**Extracellular metabolites of Pseudomonas aeruginosa CW41 in a hollow-fiber infection model: ceftolozane/tazobactam 9 g/day versus untreated control at 143 h**

This study grew a hypermutable, multidrug-resistant Pseudomonas aeruginosa clinical isolate for about a week in a hollow-fiber infection model supplied with fresh Mueller-Hinton broth. The higher of two regimens of ceftolozane/tazobactam, a cephalosporin with a beta-lactamase inhibitor, was infused continuously, simulating 9 g/day. Culture supernatant collected at 143 h was compared with untreated cultures at the same time. By this stage, resistant subpopulations can regrow under treatment, so bacterial density in treated cartridges can vary.

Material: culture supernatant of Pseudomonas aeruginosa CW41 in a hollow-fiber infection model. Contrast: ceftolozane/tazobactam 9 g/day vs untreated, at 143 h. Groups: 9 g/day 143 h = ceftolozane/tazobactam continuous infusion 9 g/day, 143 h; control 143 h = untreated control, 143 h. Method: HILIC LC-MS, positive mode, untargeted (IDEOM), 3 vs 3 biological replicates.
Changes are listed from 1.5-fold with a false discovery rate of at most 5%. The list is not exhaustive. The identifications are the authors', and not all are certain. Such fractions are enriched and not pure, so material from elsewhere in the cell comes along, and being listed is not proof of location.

Of 233 compounds compared, 20 were higher and 1 lower in “9 g/day 143 h” than in “control 143 h”.

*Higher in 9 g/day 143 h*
Lysyl-lysine: 21×; Valyl-Arginine: 20×; beta-Alanylarginine: 17×; Threoninyl-Arginine: 15×; Isoleucyl-Arginine: 13×; Serylarginine: 11×; Kyotorphin: 11×; Phenylalanyl-arginine: 8.5×; Glycyl-arginine: 5.4×; Leucyl-Lysine: 4.1×; N2-Succinylornithine: 3.4×; Lysyl-phenylalanine: 3.4×; Aminocaproamide: 3.3×; Glutamylarginine: 3×; Leucyl-Leucine: 2.8×; Lysyl-valine: 2.7×; N-(6-Aminohexanoyl)-6-aminohexanoic acid: 2.3×; 3-Amino-2-piperidone: 1.7×; Isoleucyl-Valine: 1.6×.

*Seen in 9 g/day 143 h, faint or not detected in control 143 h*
8-Hydroxypurine: 3/3 replicates.

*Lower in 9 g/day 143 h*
Lysyl-glycine: 1.6×.

Arginine- and lysine-containing dipeptides (Lys-Lys, Val-Arg, Thr-Arg, Ile-Arg, Ser-Arg) are strongly enriched in treated supernatant. This suggests that less of the peptide pool supplied by the broth was consumed. N2-succinylornithine, an intermediate of the arginine succinyltransferase pathway, is also higher, and identifications are mostly putative.